# Proximity partners of Zika virus NS2A in human HEK293 cells (BioID) (1 to 145 of 291)

Zika virus NS2A, a small multi-pass transmembrane protein of the endoplasmic reticulum, was fused to the BirA biotin ligase at either end and expressed on induction in T-REx HEK293 cells. NS2A takes part in assembling the viral replication organelle and virions. Proteins biotinylated near the fusion were captured on streptavidin and compared with negative-control BioID samples.

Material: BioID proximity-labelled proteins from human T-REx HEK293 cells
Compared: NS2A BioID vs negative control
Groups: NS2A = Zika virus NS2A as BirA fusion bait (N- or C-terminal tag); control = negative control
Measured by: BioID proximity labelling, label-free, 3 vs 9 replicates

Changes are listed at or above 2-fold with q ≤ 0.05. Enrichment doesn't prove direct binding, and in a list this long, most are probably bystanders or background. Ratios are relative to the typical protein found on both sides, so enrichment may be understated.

Of 9313 proteins compared, 291 were enriched.

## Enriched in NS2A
gene,protein,factor,same_direction_in,q
POR,NADPH--cytochrome P450 reductase,180x,3/3,2e-06
CCDC47,PAT complex subunit CCDC47,91x,3/3,0.0002
MOSPD2,Motile sperm domain-containing protein 2,59x,3/3,2e-05
DHRS7,Dehydrogenase/reductase SDR family member 7,58x,3/3,2e-05
GPAT3,Glycerol-3-phosphate acyltransferase 3,47x,3/3,8e-05
EMC7,Endoplasmic reticulum membrane protein complex subunit 7,43x,3/3,7e-05
BAG6,Large proline-rich protein BAG6,42x,3/3,0.0001
UBXN4,UBX domain-containing protein 4,39x,3/3,0.0005
ATP6AP2,Renin receptor,37x,3/3,0.0002
DBT,"Lipoamide acyltransferase component of branched-chain alpha-keto acid dehydrogenase complex, mitochondrial",36x,3/3,0.001
ATP6AP1,V-type proton ATPase subunit S1,34x,3/3,0.0001
SSR1,Translocon-associated protein subunit alpha,34x,3/3,0.0002
EMC1,ER membrane protein complex subunit 1,34x,3/3,0.0004
NDC1,Nucleoporin NDC1,34x,3/3,0.0002
LMAN1,Protein ERGIC-53,33x,3/3,0.002
ISOC2,Isochorismatase domain-containing protein 2,32x,3/3,0.0001
UBE2J1,Ubiquitin-conjugating enzyme E2 J1,31x,3/3,0.0007
EMC2,ER membrane protein complex subunit 2,30x,3/3,0.0008
CLCC1,Chloride channel CLIC-like protein 1,30x,3/3,0.0002
DNAJC1,DnaJ homolog subfamily C member 1,28x,3/3,0.0002
CAMLG,Guided entry of tail-anchored proteins factor CAMLG,27x,3/3,0.002
KTN1,Kinectin,27x,3/3,0.001
GRAMD1A,Protein Aster-A,27x,3/3,0.0001
XP_003960484.1,sphingomyelin phosphodiesterase 3,27x,3/3,0.005
GANAB,Neutral alpha-glucosidase AB,26x,3/3,0.0004
STT3B,Dolichyl-diphosphooligosaccharide--protein glycosyltransferase subunit STT3B,26x,3/3,0.0005
MAGT1,Dolichyl-diphosphooligosaccharide--protein glycosyltransferase subunit MAGT1,25x,3/3,0.0008
ZMPSTE24,CAAX prenyl protease 1 homolog,24x,3/3,0.0004
TRIM13,E3 ubiquitin-protein ligase TRIM13,23x,3/3,0.0008
MYH10,Myosin-10,22x,3/3,0.001
ARL6IP5,PRA1 family protein 3,22x,3/3,0.002
STX18,Syntaxin-18,21x,3/3,0.0008
PREB,Guanine nucleotide-exchange factor SEC12,21x,3/3,0.001
PEX19,Peroxisomal biogenesis factor 19,20x,3/3,0.0008
PDIA3,Protein disulfide-isomerase A3,20x,3/3,0.002
CALR,Calreticulin,19x,3/3,0.001
ERLIN2,Erlin-2,19x,3/3,0.01
ATP13A1,Endoplasmic reticulum transmembrane helix translocase,18x,3/3,0.0004
VANGL1,Vang-like protein 1,18x,3/3,0.003
OCIAD1,OCIA domain-containing protein 1,18x,3/3,0.006
OAT,"Ornithine aminotransferase, mitochondrial",18x,3/3,0.005
EMC4,ER membrane protein complex subunit 4,18x,3/3,0.0008
UTY,Histone demethylase UTY,18x,3/3,0.007
CSTB,Cystatin-B,17x,3/3,0.01
ERLIN1,Erlin-1,17x,3/3,0.0008
EMC8,ER membrane protein complex subunit 8,17x,3/3,0.0008
ZNF783,Zinc finger protein 783,17x,3/3,0.0005
CANX,Calnexin,17x,3/3,0.0002
VPS13D,Intermembrane lipid transfer protein VPS13D,17x,3/3,0.007
EMC3,ER membrane protein complex subunit 3,16x,3/3,0.002
CISD2,CDGSH iron-sulfur domain-containing protein 2,16x,3/3,0.001
CLTC,Clathrin heavy chain 1,16x,3/3,0.002
PDE8A,"High affinity cAMP-specific and IBMX-insensitive 3',5'-cyclic phosphodiesterase 8A",16x,3/3,0.01
NUP210,Nuclear pore membrane glycoprotein 210,16x,3/3,0.006
GSR,"Glutathione reductase, mitochondrial",15x,3/3,0.001
SPCS2,Signal peptidase complex subunit 2,15x,3/3,0.0007
BRI3BP,BRI3-binding protein,15x,3/3,0.0008
ST13,Hsc70-interacting protein,14x,3/3,0.002
IPO4,Importin-4,14x,3/3,0.01
VMA21,Vacuolar ATPase assembly integral membrane protein VMA21,14x,3/3,0.002
HADHB,"Trifunctional enzyme subunit beta, mitochondrial",14x,3/3,0.01
UTP15,U3 small nucleolar RNA-associated protein 15 homolog,13x,3/3,0.002
PDZD8,PDZ domain-containing protein 8,13x,3/3,0.003
TMEM38B,Trimeric intracellular cation channel type B,13x,3/3,0.001
TEX264,Testis-expressed protein 264,13x,3/3,0.004
PEX3,Peroxisomal biogenesis factor 3,13x,3/3,0.002
SPCS1,Signal peptidase complex subunit 1,13x,3/3,0.003
ATP2B1,Plasma membrane calcium-transporting ATPase 1,13x,3/3,0.003
NUP35,Nucleoporin NUP35,13x,3/3,0.002
SAR1B,Small COPII coat GTPase SAR1B,12x,3/3,0.002
NOX4,NADPH oxidase 4,12x,3/3,0.04
AAAS,Aladin,12x,3/3,0.0008
AK2,"Adenylate kinase 2, mitochondrial",12x,3/3,0.02
PRKCSH,Glucosidase 2 subunit beta,12x,3/3,0.006
FAF2,FAS-associated factor 2,12x,3/3,0.003
TMX1,Thioredoxin-related transmembrane protein 1,12x,3/3,0.001
EIF2AK3,Eukaryotic translation initiation factor 2-alpha kinase 3,12x,3/3,0.004
COL9A1,Collagen alpha-1(IX) chain,12x,3/3,0.004
UGGT1,UDP-glucose:glycoprotein glucosyltransferase 1,12x,3/3,0.009
CYP51A1,Lanosterol 14-alpha demethylase,12x,3/3,0.002
CLPTM1,Putative lipid scramblase CLPTM1,12x,3/3,0.02
MIA3,Transport and Golgi organization protein 1 homolog,12x,3/3,0.0006
NDUFS3,"NADH dehydrogenase [ubiquinone] iron-sulfur protein 3, mitochondrial",12x,3/3,0.02
TEX2,Testis-expressed protein 2,12x,3/3,0.002
VRK2,Serine/threonine-protein kinase VRK2,12x,3/3,0.05
MCCC1,"Methylcrotonoyl-CoA carboxylase subunit alpha, mitochondrial",12x,3/3,0.03
HMOX2,Heme oxygenase 2,11x,3/3,0.004
TRPM7,Transient receptor potential cation channel subfamily M member 7,11x,3/3,0.01
PSMD13,26S proteasome non-ATPase regulatory subunit 13,11x,3/3,0.01
VEZT,Vezatin,11x,3/3,0.001
SRRM2,Serine/arginine repetitive matrix protein 2,11x,3/3,0.02
RCN1,Reticulocalbin-1,11x,3/3,0.005
PRDX3,"Thioredoxin-dependent peroxide reductase, mitochondrial",11x,3/3,0.02
LRRC8D,Volume-regulated anion channel subunit LRRC8D,11x,3/3,0.002
LRPPRC,"Leucine-rich PPR motif-containing protein, mitochondrial",11x,3/3,0.02
HADHA,"Trifunctional enzyme subunit alpha, mitochondrial",11x,3/3,0.04
ACP1,Low molecular weight phosphotyrosine protein phosphatase,11x,3/3,0.02
APRT,Adenine phosphoribosyltransferase,11x,3/3,0.003
PCCA,"Propionyl-CoA carboxylase alpha chain, mitochondrial",11x,3/3,0.01
EMC10,ER membrane protein complex subunit 10,11x,3/3,0.003
SPCS3,Signal peptidase complex subunit 3,11x,3/3,0.005
PSMD1,26S proteasome non-ATPase regulatory subunit 1,10x,3/3,0.005
ACACA,Acetyl-CoA carboxylase 1,10x,3/3,0.003
PTGES3,Prostaglandin E synthase 3,10x,3/3,0.03
ABCD3,ATP-binding cassette sub-family D member 3,10x,3/3,0.0005
IDH2,"Isocitrate dehydrogenase [NADP], mitochondrial",10x,3/3,0.005
GFRA4,GDNF family receptor alpha-4,10x,3/3,0.02
SRSF1,Serine/arginine-rich splicing factor 1,10x,3/3,0.03
CALU,Calumenin,10x,3/3,0.01
SLC33A1,Acetyl-coenzyme A transporter 1,10x,3/3,0.009
SENP2,Sentrin-specific protease 2,9.9x,3/3,0.01
NLRP8,"NACHT, LRR and PYD domains-containing protein 8",9.7x,3/3,0.006
ZNF713,Zinc finger protein 713,9.7x,3/3,0.009
PIK3CD,"Phosphatidylinositol 4,5-bisphosphate 3-kinase catalytic subunit delta isoform",9.6x,3/3,0.005
SEC11A,Signal peptidase complex catalytic subunit SEC11A,9.5x,3/3,0.001
HAX1,HCLS1-associated protein X-1,9.5x,3/3,0.002
PSMD7,26S proteasome non-ATPase regulatory subunit 7,9.5x,3/3,0.008
LNPK,Endoplasmic reticulum junction formation protein lunapark,9.5x,3/3,0.005
RABL2B/RABL2A,Rab-like protein 2B,9.4x,3/3,0.01
EIF6,Eukaryotic translation initiation factor 6,9.4x,3/3,0.02
MYOM3,Myomesin-3,9.3x,3/3,0.01
HUWE1,E3 ubiquitin-protein ligase HUWE1,9.2x,3/3,0.002
ARMC10,Armadillo repeat-containing protein 10,9.1x,3/3,0.01
VMA22,Vacuolar ATPase assembly protein VMA22,9.1x,3/3,0.009
REEP5,Receptor expression-enhancing protein 5,9x,3/3,0.01
ARMC1,Armadillo repeat-containing protein 1,9x,3/3,0.007
GPAT4,Glycerol-3-phosphate acyltransferase 4,8.9x,3/3,0.02

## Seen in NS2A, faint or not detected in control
gene,description,replicates_detected
PKD2,Polycystin-2,3/3
NOMO2/NOMO3,BOS complex subunit NOMO2,3/3
PRDX4,Peroxiredoxin-4,2/3
GPI,Glucose-6-phosphate isomerase,2/3
ACBD5,Acyl-CoA-binding domain-containing protein 5,3/3
PPP1R15A,Protein phosphatase 1 regulatory subunit 15A,2/3
SMPD2,Sphingomyelin phosphodiesterase 2,3/3
VMA12,Vacuolar ATPase assembly protein VMA12,3/3
MMGT1,ER membrane protein complex subunit 5,3/3
TMEM259,Membralin,3/3
USE1,Vesicle transport protein USE1,3/3
EMC9,ER membrane protein complex subunit 9,3/3
WFS1,Wolframin,3/3
BNIP1,Vesicle transport protein SEC20,3/3
ZNF568,Zinc finger protein 568,3/3
RNF185,E3 ubiquitin-protein ligase RNF185,3/3
ATP8B1,Phospholipid-transporting ATPase IC,3/3
RETREG1,Reticulophagy regulator 1,3/3

Several subunits of the ER membrane protein complex (EMC1, EMC2, EMC7 and MMGT1/EMC5) are among the enriched proteins. The EMC helps insert multi-pass and tail-anchored proteins into the ER membrane. ER-associated degradation factors UBE2J1 and UBXN4 and the tail-anchored insertion factor CAMLG are also enriched, alongside the ER enzymes POR and DHRS7.